== HEL-S-271 – ATP synthase subunit beta, Homo sapiens [V9HW31] ==

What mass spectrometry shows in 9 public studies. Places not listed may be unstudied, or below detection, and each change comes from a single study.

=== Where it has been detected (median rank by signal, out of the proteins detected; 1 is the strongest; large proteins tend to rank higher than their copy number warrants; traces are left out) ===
craniopharyngioma: rank 25 of 5300 (1 study)
hTERT-BJ-5ta fibroblasts: rank 35 of 2300 (1 study)
liver microtissues: rank 35 of 1300 (1 study)
coronary artery smooth muscle cells: rank 75 of 3600 (2 studies, 68 to 82)
T2 cells: rank 140 of 4700 (1 study)
vagina (microbial community with Homo sapiens): rank 210 of 520 (1 study)

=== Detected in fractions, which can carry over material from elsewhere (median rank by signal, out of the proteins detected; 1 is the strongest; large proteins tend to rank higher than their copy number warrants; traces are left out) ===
monocyte-derived macrophages, cell surface: rank 79 of 890 (1 study)
RPE-1 cells, cell-derived extracellular matrix: rank 210 of 1200 (1 study)